== Oryza sativa Os06g0647400, Os06g0647400 protein ==

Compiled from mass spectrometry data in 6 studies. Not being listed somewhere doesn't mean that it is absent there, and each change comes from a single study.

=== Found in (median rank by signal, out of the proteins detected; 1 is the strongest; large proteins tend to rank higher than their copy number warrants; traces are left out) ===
seedling — rank 1200 of 4200 (1 study)
shoot (Oryza sativa with Rhizoctonia solani) — rank 1400 of 4300 (1 study)
shoot — rank 1600 of 4300 (1 study)
leaf — rank 2600 of 7700 (4 studies, 1500 to 4800)

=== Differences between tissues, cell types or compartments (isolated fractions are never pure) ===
seed vs leaf — Oryza sativa — 1.5× lower (n=3)